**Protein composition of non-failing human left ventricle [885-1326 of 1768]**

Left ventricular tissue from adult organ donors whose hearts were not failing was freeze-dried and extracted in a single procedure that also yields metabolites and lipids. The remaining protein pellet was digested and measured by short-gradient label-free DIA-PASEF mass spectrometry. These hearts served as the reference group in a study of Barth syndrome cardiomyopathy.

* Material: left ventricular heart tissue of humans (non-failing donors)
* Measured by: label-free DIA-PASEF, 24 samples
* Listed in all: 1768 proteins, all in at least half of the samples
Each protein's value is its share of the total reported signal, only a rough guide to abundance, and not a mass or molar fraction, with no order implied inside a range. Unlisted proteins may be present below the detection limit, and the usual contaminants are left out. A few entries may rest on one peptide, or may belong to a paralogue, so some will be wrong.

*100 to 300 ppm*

| Gene | Protein |
| --- | --- |
| ADH5 | Alcohol dehydrogenase class-3 |
| ADI1 | Acireductone dioxygenase |
| ADSS1 | Adenylosuccinate synthetase isozyme 1 |
| AGL | Glycogen debranching enzyme |
| AGRN | Agrin |
| AIP | AH receptor-interacting protein |
| ALDH5A1 | Succinate-semialdehyde dehydrogenase, mitochondrial |
| APOE | Apolipoprotein E |
| ARHGDIB | Rho GDP-dissociation inhibitor 2 |
| ARPC3 | Actin-related protein 2/3 complex subunit 3 |
| ATP6V1E1 | V-type proton ATPase subunit E 1 |
| BAG2 | BAG family molecular chaperone regulator 2 |
| CA2 | Carbonic anhydrase 2 |
| CACNA2D1 | Voltage-dependent calcium channel subunit alpha-2/delta-1 |
| CCT4 | T-complex protein 1 subunit delta |
| CCT5 | T-complex protein 1 subunit epsilon |
| CD63 | CD63 antigen |
| CHMP4B | Charged multivesicular body protein 4b |
| CLTC | Clathrin heavy chain 1 |
| COA4 | Cytochrome c oxidase assembly factor 4 homolog, mitochondrial |
| COQ3 | Ubiquinone biosynthesis O-methyltransferase, mitochondrial |
| CSNK2A1/CSNK2A3 | Casein kinase II subunit alpha |
| CTNND1 | Catenin delta-1 |
| CTSZ | Cathepsin Z |
| CYB5R1 | NADH-cytochrome b5 reductase 1 |
| CYGB | Cytoglobin |
| CYRIB/CYRIA | CYFIP-related Rac1 interactor B |
| DAP3 | Small ribosomal subunit protein mS29 |
| DCTN3 | Dynactin subunit 3 |
| DDX39B | Spliceosome RNA helicase DDX39B |
| DNAJA2 | DnaJ homolog subfamily A member 2 |
| DNAJA3 | DnaJ homolog subfamily A member 3, mitochondrial |
| DNM2 | Dynamin-2 |
| DPYSL3 | Dihydropyrimidinase-related protein 3 |
| DSG2 | Desmoglein-2 |
| DUT | Deoxyuridine 5'-triphosphate nucleotidohydrolase, mitochondrial |
| EFEMP1 | EGF-containing fibulin-like extracellular matrix protein 1 |
| EHD3 | EH domain-containing protein 3 |
| EIF3F | Eukaryotic translation initiation factor 3 subunit F |
| ELOB | Elongin-B |
| ELOC | Elongin-C |
| ETHE1 | Persulfide dioxygenase ETHE1, mitochondrial |
| EWSR1 | RNA-binding protein EWS |
| FAM98B | Protein FAM98B |
| FN1 | Fibronectin |
| FUBP1 | Far upstream element-binding protein 1 |
| GANAB | Neutral alpha-glucosidase AB |
| GNG12 | Guanine nucleotide-binding protein G(I)/G(S)/G(O) subunit gamma-12 |
| GPT2 | Alanine aminotransferase 2 |
| GRB2 | Growth factor receptor-bound protein 2 |
| H1-0 | Histone H1.0 |
| HNRNPDL | Heterogeneous nuclear ribonucleoprotein D-like |
| HP1BP3 | Heterochromatin protein 1-binding protein 3 |
| ISOC2 | Isochorismatase domain-containing protein 2 |
| ITGA7 | Integrin alpha-7 |
| LACTB2 | Endoribonuclease LACTB2 |
| LAMB2 | Laminin subunit beta-2 |
| LAMTOR5 | Ragulator complex protein LAMTOR5 |
| LCP1/PLS3 | Plastin-2 |
| LPP | Lipoma-preferred partner |
| LTA4H | Leukotriene A-4 hydrolase |
| MACROH2A1 | Core histone macro-H2A.1 |
| MACROH2A2 | Core histone macro-H2A.2 |
| MAOA | Amine oxidase [flavin-containing] A |
| MAPRE1 | Microtubule-associated protein RP/EB family member 1 |
| MCAM | Cell surface glycoprotein MUC18 |
| ME2 | NAD-dependent malic enzyme, mitochondrial |
| MIEN1 | Migration and invasion enhancer 1 |
| MLYCD | Malonyl-CoA decarboxylase, mitochondrial |
| MPC2 | Mitochondrial pyruvate carrier 2 |
| MPI | Mannose-6-phosphate isomerase |
| MRPS18B | Small ribosomal subunit protein mS40 |
| MRPS7 | Small ribosomal subunit protein uS7m |
| MTDH | Protein LYRIC |
| NDUFC2/NDUFC2-KCTD14 | NADH dehydrogenase [ubiquinone] 1 subunit C2 |
| NHERF2 | Na(+)/H(+) exchange regulatory cofactor NHE-RF2 |
| NIPSNAP3B | Protein NipSnap homolog 3B |
| NUDT4/NUDT4B | Diphosphoinositol polyphosphate phosphohydrolase 2 |
| OAT | Ornithine aminotransferase, mitochondrial |
| OPLAH | 5-oxoprolinase |
| PA2G4 | Proliferation-associated protein 2G4 |
| PALLD | Palladin |
| PCYT1A/PCYT1B | Choline-phosphate cytidylyltransferase A |
| PEA15 | Astrocytic phosphoprotein PEA-15 |
| PFKP | ATP-dependent 6-phosphofructokinase, platelet type |
| PGRMC2 | Membrane-associated progesterone receptor component 2 |
| PSMD9 | 26S proteasome non-ATPase regulatory subunit 9 |
| PTRHD1 | Putative peptidyl-tRNA hydrolase PTRHD1 |
| RPL10A | Large ribosomal subunit protein uL1 |
| RPL13A/RPL13AP3 | Large ribosomal subunit protein uL13 |
| RPL38 | Large ribosomal subunit protein eL38 |
| RPN1 | Dolichyl-diphosphooligosaccharide--protein glycosyltransferase subunit 1 |
| RPS17 | Small ribosomal subunit protein eS17 |
| RPS20 | Small ribosomal subunit protein uS10 |
| SCARB2 | Lysosome membrane protein 2 |
| SDHD | Succinate dehydrogenase [ubiquinone] cytochrome b small subunit, mitochondrial |
| SERPINB1 | Leukocyte elastase inhibitor |
| SF3B2 | Splicing factor 3B subunit 2 |
| SFPQ | Splicing factor, proline- and glutamine-rich |
| SH3GLB1 | Endophilin-B1 |
| SIRT3 | NAD-dependent protein deacetylase sirtuin-3, mitochondrial |
| SMIM20 | Small integral membrane protein 20 |
| SNAP29 | Synaptosomal-associated protein 29 |
| SNRPD2 | Small nuclear ribonucleoprotein Sm D2 |
| SNTA1 | Alpha-1-syntrophin |
| SNX5 | Sorting nexin-5 |
| SRP14 | Signal recognition particle 14 kDa protein |
| STX4 | Syntaxin-4 |
| THY1 | Thy-1 membrane glycoprotein |
| TIMM50 | Mitochondrial import inner membrane translocase subunit TIM50 |
| TIMM8B | Mitochondrial import inner membrane translocase subunit Tim8 B |
| TIMM9 | Mitochondrial import inner membrane translocase subunit Tim9 |
| TOMM70 | Mitochondrial import receptor subunit TOM70 |
| TP53I11 | Tumor protein p53-inducible protein 11 |
| TP53I3 | Quinone oxidoreductase PIG3 |
| TPD52 | Tumor protein D52 |
| TUBB2A/TUBB6/TUBB2B | Tubulin beta-2A chain |
| TXNDC17 | Thioredoxin domain-containing protein 17 |
| U2AF2 | Splicing factor U2AF 65 kDa subunit |
| UBE2K | Ubiquitin-conjugating enzyme E2 K |
| UBE2M | NEDD8-conjugating enzyme Ubc12 |
| UCHL3 | Ubiquitin carboxyl-terminal hydrolase isozyme L3 |
| UCHL5 | Ubiquitin carboxyl-terminal hydrolase isozyme L5 |
| UQCC2 | Ubiquinol-cytochrome c reductase complex assembly factor 2 |
| VAT1 | Synaptic vesicle membrane protein VAT-1 homolog |
| VPS26A | Vacuolar protein sorting-associated protein 26A |
| VPS4A | Vacuolar protein sorting-associated protein 4A |

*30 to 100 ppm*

| Symbol | Protein |
| --- | --- |
| AARS1 | Alanine--tRNA ligase, cytoplasmic |
| ABAT | 4-aminobutyrate aminotransferase, mitochondrial |
| ACAA1 | 3-ketoacyl-CoA thiolase, peroxisomal |
| ACAD8 | Isobutyryl-CoA dehydrogenase, mitochondrial |
| ACO1 | Cytoplasmic aconitate hydratase |
| ACTR1A | Alpha-centractin |
| ACY1 | Aminoacylase-1 |
| ADD1 | Alpha-adducin |
| ADSL | Adenylosuccinate lyase |
| AGK | Acylglycerol kinase, mitochondrial |
| AGT | Angiotensinogen |
| AHSA1 | Activator of 90 kDa heat shock protein ATPase homolog 1 |
| AIF1 | Allograft inflammatory factor 1 |
| AKAP12 | A-kinase anchor protein 12 |
| AKR1C2/AKR1C1 | Aldo-keto reductase family 1 member C2 |
| ALAD | Delta-aminolevulinic acid dehydratase |
| ALDH1B1 | Aldehyde dehydrogenase X, mitochondrial |
| ALYREF | THO complex subunit 4 |
| AMBRA1 | Activating molecule in BECN1-regulated autophagy protein 1 |
| ANXA4 | Annexin A4 |
| APEX1 | DNA repair nuclease/redox regulator APEX1 |
| APOC2 | Apolipoprotein C-II |
| APOC3 | Apolipoprotein C-III |
| ATAD3A/ATAD3C | ATPase family AAA domain-containing protein 3A |
| ATOX1 | Copper transport protein ATOX1 |
| ATPAF2 | ATP synthase mitochondrial F1 complex assembly factor 2 |
| BAX | Apoptosis regulator BAX |
| BCAP31 | B-cell receptor-associated protein 31 |
| BCAT2 | Branched-chain-amino-acid aminotransferase, mitochondrial |
| BCKDHB | 2-oxoisovalerate dehydrogenase subunit beta, mitochondrial |
| BLMH | Bleomycin hydrolase |
| BLVRA | Biliverdin reductase A |
| BOLA2 | BolA-like protein 2 |
| C4A/C4B | Complement C4-A |
| C9 | Complement component C9 |
| CAB39/CAB39L | Calcium-binding protein 39 |
| CACYBP | Calcyclin-binding protein |
| CAP2 | Adenylyl cyclase-associated protein 2 |
| CAPZA1 | F-actin-capping protein subunit alpha-1 |
| CAT | Catalase |
| CBX1 | Chromobox protein homolog 1 |
| CCS | Copper chaperone for superoxide dismutase |
| CCT6A | T-complex protein 1 subunit zeta |
| CD59 | CD59 glycoprotein |
| CDC42 | Cell division control protein 42 homolog |
| CISD2 | CDGSH iron-sulfur domain-containing protein 2 |
| CLNS1A | Methylosome subunit pICln |
| CLTA | Clathrin light chain A |
| CNBP | CCHC-type zinc finger nucleic acid binding protein |
| COPS4 | COP9 signalosome complex subunit 4 |
| COPS7A | COP9 signalosome complex subunit 7a |
| COX20 | Cytochrome c oxidase assembly protein COX20, mitochondrial |
| COX7A2L | Cytochrome c oxidase subunit 7A2-like, mitochondrial |
| CPNE3 | Copine-3 |
| CPVL | Probable serine carboxypeptidase CPVL |
| CRAT | Carnitine O-acetyltransferase |
| CTSL | Procathepsin L |
| CZIB | CXXC motif containing zinc binding protein |
| DARS1 | Aspartate--tRNA ligase, cytoplasmic |
| DDAH1 | N(G),N(G)-dimethylarginine dimethylaminohydrolase 1 |
| DDOST | Dolichyl-diphosphooligosaccharide--protein glycosyltransferase 48 kDa subunit |
| DDRGK1 | DDRGK domain-containing protein 1 |
| DDX1 | ATP-dependent RNA helicase DDX1 |
| DEK | Protein DEK |
| DGLUCY | D-glutamate cyclase, mitochondrial |
| DHX15 | ATP-dependent RNA helicase DHX15 |
| DHX9 | ATP-dependent RNA helicase A |
| DMAC2L | ATP synthase subunit s, mitochondrial |
| DNAJA1 | DnaJ homolog subfamily A member 1 |
| DNAJB11 | DnaJ homolog subfamily B member 11 |
| DNPEP | Aspartyl aminopeptidase |
| DR1 | Protein Dr1 |
| DUSP19 | Dual specificity protein phosphatase 19 |
| DYNC1H1 | Cytoplasmic dynein 1 heavy chain 1 |
| DYNC1LI2 | Cytoplasmic dynein 1 light intermediate chain 2 |
| EEF1E1 | Eukaryotic translation elongation factor 1 epsilon-1 |
| EIF2S1 | Eukaryotic translation initiation factor 2 subunit 1 |
| EIF2S2 | Eukaryotic translation initiation factor 2 subunit 2 |
| EIF3E | Eukaryotic translation initiation factor 3 subunit E |
| EIF3K | Eukaryotic translation initiation factor 3 subunit K |
| EIF4A2 | Eukaryotic initiation factor 4A-II |
| EIF4B | Eukaryotic translation initiation factor 4B |
| EIF4E | Eukaryotic translation initiation factor 4E |
| ENOPH1 | Enolase-phosphatase E1 |
| EPB41L2 | Band 4.1-like protein 2 |
| EPN1 | Epsin-1 |
| FBLN1 | Fibulin-1 |
| FJX1 | Four-jointed box protein 1 |
| FKBP4 | Peptidyl-prolyl cis-trans isomerase FKBP4 |
| FMC1 | Protein FMC1 homolog |
| G3BP1 | Ras GTPase-activating protein-binding protein 1 |
| GAA | Lysosomal alpha-glucosidase |
| GCDH | Glutaryl-CoA dehydrogenase, mitochondrial |
| GLRX3 | Glutaredoxin-3 |
| GNA14/GNA11/GNAQ | Guanine nucleotide-binding protein subunit alpha-14 |
| GNAL/GNAS | Guanine nucleotide-binding protein G(olf) subunit alpha |
| GNB2 | Guanine nucleotide-binding protein G(I)/G(S)/G(T) subunit beta-2 |
| GNG2 | Guanine nucleotide-binding protein G(I)/G(S)/G(O) subunit gamma-2 |
| GNG7 | Guanine nucleotide-binding protein G(I)/G(S)/G(O) subunit gamma-7 |
| GNPDA1/GNPDA2 | Glucosamine-6-phosphate deaminase 1 |
| GPS1 | COP9 signalosome complex subunit 1 |
| GRHPR | Glyoxylate reductase/hydroxypyruvate reductase |
| GSR | Glutathione reductase, mitochondrial |
| GUK1 | Guanylate kinase |
| H1-10 | Histone H1.10 |
| HDAC1/HDAC2 | Histone deacetylase 1 |
| HDHD2 | Haloacid dehalogenase-like hydrolase domain-containing protein 2 |
| HINT1 | Adenosine 5'-monophosphoramidase HINT1 |
| HLA-C | HLA class I histocompatibility antigen, C alpha chain |
| HLA-DRA | HLA class II histocompatibility antigen, DR alpha chain |
| HNRNPH2 | Heterogeneous nuclear ribonucleoprotein H2 |
| HPCAL1/HPCA | Hippocalcin-like protein 1 |
| HSD17B4 | Peroxisomal multifunctional enzyme type 2 |
| HSPA4 | Heat shock 70 kDa protein 4 |
| HYOU1 | Hypoxia up-regulated protein 1 |
| IAH1 | Isoamyl acetate-hydrolyzing esterase 1 homolog |
| IARS2 | Isoleucine--tRNA ligase, mitochondrial |
| ICAM2 | Intercellular adhesion molecule 2 |
| IGHG4 | Immunoglobulin heavy constant gamma 4 |
| IGKV1-39/IGKV1D-12/IGKV1D-39/… | Immunoglobulin kappa variable 1-39 |
| IGKV3-20/IGKV3D-20 | Immunoglobulin kappa variable 3-20 |
| IQGAP1 | Ras GTPase-activating-like protein IQGAP1 |
| ISCU | Iron-sulfur cluster assembly enzyme ISCU |
| KCTD12 | BTB/POZ domain-containing protein KCTD12 |
| LAMB1 | Laminin subunit beta-1 |
| LAMTOR2 | Ragulator complex protein LAMTOR2 |
| LANCL1 | Glutathione S-transferase LANCL1 |
| LDHD | Probable D-lactate dehydrogenase, mitochondrial |
| LEMD2 | LEM domain-containing protein 2 |
| LIMCH1 | LIM and calponin homology domains-containing protein 1 |
| LIMS1 | LIM and senescent cell antigen-like-containing domain protein 1 |
| LMO7 | LIM domain only protein 7 |
| LRPAP1 | Alpha-2-macroglobulin receptor-associated protein |
| LRRC20 | Leucine-rich repeat-containing protein 20 |
| LRRFIP1/LRRFIP2 | Leucine-rich repeat flightless-interacting protein 1 |
| LRRFIP2 | Leucine-rich repeat flightless-interacting protein 2 |
| MAP2K1 | Dual specificity mitogen-activated protein kinase kinase 1 |
| MAP7D1 | MAP7 domain-containing protein 1 |
| MAPK1 | Mitogen-activated protein kinase 1 |
| MAPK14 | Mitogen-activated protein kinase 14 |
| MAPT | Microtubule-associated protein tau |
| MARCKS | Myristoylated alanine-rich C-kinase substrate |
| MAT2A | S-adenosylmethionine synthase isoform type-2 |
| MAT2B | Methionine adenosyltransferase 2 subunit beta |
| MCCC1 | Methylcrotonoyl-CoA carboxylase subunit alpha, mitochondrial |
| MCCC2 | Methylcrotonoyl-CoA carboxylase beta chain, mitochondrial |
| MECP2 | Methyl-CpG-binding protein 2 |
| MESD | LRP chaperone MESD |
| MFAP4 | Microfibril-associated glycoprotein 4 |
| MGST3 | Glutathione S-transferase 3, mitochondrial |
| MMAB | Corrinoid adenosyltransferase MMAB |
| MMUT | Methylmalonyl-CoA mutase, mitochondrial |
| MOB1B/MOB1A | MOB kinase activator 1B |
| MPP7 | MAGUK p55 subfamily member 7 |
| MRPL11 | Large ribosomal subunit protein uL11m |
| MRPL43 | Large ribosomal subunit protein mL43 |
| MRPL9 | Large ribosomal subunit protein bL9m |
| MRPS25 | Small ribosomal subunit protein mS25 |
| MRPS28 | Small ribosomal subunit protein bS1m |
| MRRF | Ribosome-recycling factor, mitochondrial |
| MSI2/MSI1 | RNA-binding protein Musashi homolog 2 |
| MT-ND3 | NADH-ubiquinone oxidoreductase chain 3 |
| MTHFD1 | C-1-tetrahydrofolate synthase, cytoplasmic |
| MTPN | Myotrophin |
| MTRES1 | Mitochondrial transcription rescue factor 1 |
| MYO1C | Unconventional myosin-Ic |
| NAE1 | NEDD8-activating enzyme E1 regulatory subunit |
| NAGK | N-acetyl-D-glucosamine kinase |
| NEDD8 | Ubiquitin-like protein NEDD8 |
| NFS1 | Cysteine desulfurase |
| NHLRC2 | NHL repeat-containing protein 2 |
| NID1 | Nidogen-1 |
| NIT2 | Omega-amidase NIT2 |
| NUCB2 | Nucleobindin-2 |
| NUDT21 | Cleavage and polyadenylation specificity factor subunit 5 |
| OTUB1 | Ubiquitin thioesterase OTUB1 |
| PABPC1/PABPC1L | Polyadenylate-binding protein 1 |
| PABPN1 | Polyadenylate-binding protein 2 |
| PAFAH1B1 | Platelet-activating factor acetylhydrolase IB subunit beta |
| PAFAH1B2 | Platelet-activating factor acetylhydrolase IB subunit alpha2 |
| PAK2 | Serine/threonine-protein kinase PAK 2 |
| PALM2AKAP2 | PALM2-AKAP2 fusion protein |
| PARVA | Alpha-parvin |
| PBXIP1 | Pre-B-cell leukemia transcription factor-interacting protein 1 |
| PCCA | Propionyl-CoA carboxylase alpha chain, mitochondrial |
| PCCB | Propionyl-CoA carboxylase beta chain, mitochondrial |
| PDCD6 | Programmed cell death protein 6 |
| PDLIM7 | PDZ and LIM domain protein 7 |
| PDXK | Pyridoxal kinase |
| PECAM1 | Platelet endothelial cell adhesion molecule |
| PFDN4 | Prefoldin subunit 4 |
| PFN2 | Profilin-2 |
| PIK3C2B | Phosphatidylinositol 4-phosphate 3-kinase C2 domain-containing subunit beta |
| PIN1 | Peptidyl-prolyl cis-trans isomerase NIMA-interacting 1 |
| PITPNA | Phosphatidylinositol transfer protein alpha isoform |
| PKIG | cAMP-dependent protein kinase inhibitor gamma |
| PKP4 | Plakophilin-4 |
| PLIN2 | Perilipin-2 |
| PLS3 | Plastin-3 |
| PLTP | Phospholipid transfer protein |
| PNPO | Pyridoxine-5'-phosphate oxidase |
| PPA1 | Inorganic pyrophosphatase |
| PPID | Peptidyl-prolyl cis-trans isomerase D |
| PPIL1 | Peptidyl-prolyl cis-trans isomerase-like 1 |
| PPP1R12A | Protein phosphatase 1 regulatory subunit 12A |
| PPP1R12C | Protein phosphatase 1 regulatory subunit 12C |
| PPP1R13L | RelA-associated inhibitor |
| PPP2R5A/PPP2R5E | Serine/threonine-protein phosphatase 2A 56 kDa regulatory subunit alpha isoform |
| PRKAG2 | 5'-AMP-activated protein kinase subunit gamma-2 |
| PRNP | Major prion protein |
| PRXL2A | Peroxiredoxin-like 2A |
| PSMB3 | Proteasome subunit beta type-3 |
| PSMC6 | 26S proteasome regulatory subunit 10B |
| PSMD11 | 26S proteasome non-ATPase regulatory subunit 11 |
| PSMD13 | 26S proteasome non-ATPase regulatory subunit 13 |
| PSMD3 | 26S proteasome non-ATPase regulatory subunit 3 |
| PSMD7 | 26S proteasome non-ATPase regulatory subunit 7 |
| PSMD8 | 26S proteasome non-ATPase regulatory subunit 8 |
| PSPC1 | Paraspeckle component 1 |
| PTCD3 | Small ribosomal subunit protein mS39 |
| PUDP | Pseudouridine-5'-phosphatase |
| PURA | Transcriptional activator protein Pur-alpha |
| RAB5C | Ras-related protein Rab-5C |
| RACK1 | Small ribosomal subunit protein RACK1 |
| RALY | RNA-binding protein Raly |
| RANBP1 | Ran-specific GTPase-activating protein |
| RBM8A | RNA-binding protein 8A |
| RDH13 | Retinol dehydrogenase 13 |
| RDH14 | Retinol dehydrogenase 14 |
| RHOA | Transforming protein RhoA |
| RIBC1 | RIB43A-like with coiled-coils protein 1 |
| RPL10/RPL10L | Large ribosomal subunit protein uL16 |
| RPL11 | Large ribosomal subunit protein uL5 |
| RPL18A | Large ribosomal subunit protein eL20 |
| RPL19 | Large ribosomal subunit protein eL19 |
| RPL21 | Large ribosomal subunit protein eL21 |
| RPL27A | Large ribosomal subunit protein uL15 |
| RPL29 | Large ribosomal subunit protein eL29 |
| RPL37A | Large ribosomal subunit protein eL43 |
| RPN2 | Dolichyl-diphosphooligosaccharide--protein glycosyltransferase subunit 2 |
| RPRD1B | Regulation of nuclear pre-mRNA domain-containing protein 1B |
| RPS14 | Small ribosomal subunit protein uS11 |
| RPS15A | Small ribosomal subunit protein uS8 |
| RPS5 | Small ribosomal subunit protein uS7 |
| RPS6 | Small ribosomal subunit protein eS6 |
| RPS7 | Small ribosomal subunit protein eS7 |
| RRAGB/RRAGA | Ras-related GTP-binding protein B |
| RTCB | RNA-splicing ligase RtcB homolog |
| RTRAF | RNA transcription, translation and transport factor protein |
| S100A11 | Protein S100-A11 |
| SAFB | Scaffold attachment factor B1 |
| SDHC | Succinate dehydrogenase cytochrome b560 subunit, mitochondrial |
| SEC22B | Vesicle-trafficking protein SEC22b |
| SEPTIN7 | Septin-7 |
| SERBP1 | SERPINE1 mRNA-binding protein 1 |
| SERPINF1 | Pigment epithelium-derived factor |
| SERPINH1 | Serpin H1 |
| SETD7 | Histone-lysine N-methyltransferase SETD7 |
| SF1 | Splicing factor 1 |
| SGTA | Small glutamine-rich tetratricopeptide repeat-containing protein alpha |
| SH3GLB2 | Endophilin-B2 |
| SLC25A24 | Mitochondrial adenyl nucleotide antiporter SLC25A24 |
| SMTN | Smoothelin |
| SNAP23 | Synaptosomal-associated protein 23 |
| SNF8 | Vacuolar-sorting protein SNF8 |
| SNRPA | U1 small nuclear ribonucleoprotein A |
| SNRPB/SNRPN | Small nuclear ribonucleoprotein-associated proteins B and B' |
| SNRPE | Small nuclear ribonucleoprotein E |
| SNRPG/SNRPGP15 | Small nuclear ribonucleoprotein G |
| SNU13 | NHP2-like protein 1 |
| SNX3 | Sorting nexin-3 |
| SSR1 | Translocon-associated protein subunit alpha |
| STAG2/STAG1 | Cohesin subunit SA-2 |
| STMN1 | Stathmin |
| STOM | Stomatin |
| STX12 | Syntaxin-12 |
| SUGT1 | Protein SGT1 homolog |
| SYNPO2 | Synaptopodin-2 |
| SYPL1 | Synaptophysin-like protein 1 |
| TAF15 | TATA-binding protein-associated factor 2N |
| TANGO2 | Transport and Golgi organization protein 2 homolog |
| TAX1BP3 | Tax1-binding protein 3 |
| TIMM44 | Mitochondrial import inner membrane translocase subunit TIM44 |
| TKT | Transketolase |
| TLN2 | Talin-2 |
| TMED10 | Transmembrane emp24 domain-containing protein 10 |
| TMED9 | Transmembrane emp24 domain-containing protein 9 |
| TMEM263 | Transmembrane protein 263 |
| TMEM43 | Transmembrane protein 43 |
| TOM1 | Target of Myb1 membrane trafficking protein |
| TOMM22 | Mitochondrial import receptor subunit TOM22 homolog |
| TOR1AIP1 | Torsin-1A-interacting protein 1 |
| TPD52L1 | Tumor protein D53 |
| TPT1 | Translationally-controlled tumor protein |
| TRIM55 | Tripartite motif-containing protein 55 |
| TRMT10C | tRNA methyltransferase 10 homolog C |
| TSEN2 | tRNA-splicing endonuclease subunit Sen2 |
| TSG101 | Tumor susceptibility gene 101 protein |
| TSN | Translin |
| TTC1 | Tetratricopeptide repeat protein 1 |
| TWF2 | Twinfilin-2 |
| TYMP | Thymidine phosphorylase |
| UBA3 | NEDD8-activating enzyme E1 catalytic subunit |
| UCHL1 | Ubiquitin carboxyl-terminal hydrolase isozyme L1 |
| UFD1 | Ubiquitin recognition factor in ER-associated degradation protein 1 |
| UQCC1 | Ubiquinol-cytochrome c reductase complex assembly factor 1 |
| UQCRQ | Cytochrome b-c1 complex subunit 8 |
| USO1 | General vesicular transport factor p115 |
| VPS35 | Vacuolar protein sorting-associated protein 35 |
| WARS2 | Tryptophan--tRNA ligase, mitochondrial |
| WASHC3 | WASH complex subunit 3 |
| WBP2 | WW domain-binding protein 2 |
| XRCC6 | X-ray repair cross-complementing protein 6 |
| YBX1 | Y-box-binding protein 1 |
| ZNF212 | Zinc finger protein 212 |